TUBGCP3 (Gamma-tubulin complex component), Gallus gallus

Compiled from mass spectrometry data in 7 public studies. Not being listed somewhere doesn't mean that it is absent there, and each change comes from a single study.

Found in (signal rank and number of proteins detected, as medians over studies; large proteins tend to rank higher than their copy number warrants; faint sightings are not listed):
• liver: #930 of 5300 (1 study)
• bursa of Fabricius (Gallus gallus with Reticuloendotheliosis virus): #1900 of 5600 (1 study)
• DT40 cells: #1900 of 5100 (2 studies, 1600 to 2300)
• chondrogenic micromass culture: #2300 of 5900 (1 study)
• midbrain: #3200 of 5800 (1 study)
• brain: #4300 of 6300 (1 study)

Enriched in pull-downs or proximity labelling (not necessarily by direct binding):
• pull-downs of centriolar satellites from sucrose gradient fractions of chicken DT40 cells expressing PCM1-GFP; anti-GFP pull-down of PCM1-GFP vs IgG control pull-down: 30x (n=5)
• pull-downs of centriolar satellites from sucrose gradient fractions of chicken STIL knockout DT40 cells expressing PCM1-GFP; anti-GFP pull-down of PCM1-GFP vs IgG control pull-down, in STIL knockout cells: 11x (n=4)
• pull-downs of centriolar satellites from sucrose gradient fractions of chicken CEP152 knockout DT40 cells expressing PCM1-GFP; anti-GFP pull-down of PCM1-GFP vs IgG control pull-down, in CEP152 knockout cells: 98x (n=3)